**rpl8 Large ribosomal subunit protein uL2, Danio rerio [Q6P0V6]**

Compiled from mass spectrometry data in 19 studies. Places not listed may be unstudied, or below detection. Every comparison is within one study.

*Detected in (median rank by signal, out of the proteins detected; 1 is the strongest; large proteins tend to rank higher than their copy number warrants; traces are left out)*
• embryo  #190 of 5700 (2 studies, 100 to 280)
• larval trunk  #190 of 5700 (1 study)
• PAC2 cells  #330 of 6400 (1 study)
• endothelial cells  #190 of 2000 (1 study)
• retina  #160 of 1300 (1 study)
• liver  #250 of 3000 (2 studies, 87 to 420)
• larva  #210 of 1300 (3 studies, 180 to 280)
• atrium  #560 of 5300 (1 study)
• ventricle  #560 of 5000 (1 study)
• gut  #200 of 480 (1 study)
• brain  #300 of 800 (1 study)
• gastrointestinal tract  #540 of 1700 (1 study)
• sperm  #960 of 4700 (1 study)
• eye  #750 of 2700 (1 study)
• heart atrium  #470 of 830 (1 study)

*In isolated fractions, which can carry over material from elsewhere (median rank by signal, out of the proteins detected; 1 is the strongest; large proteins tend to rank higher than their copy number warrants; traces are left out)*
• lens, cortex  #180 of 1600 (1 study)
• lens, nucleus  #390 of 1500 (1 study)

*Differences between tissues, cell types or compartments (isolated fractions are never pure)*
• lens of adult wild-type AB zebrafish; lens nucleus vs lens cortex: 3.1-fold lower (n=3)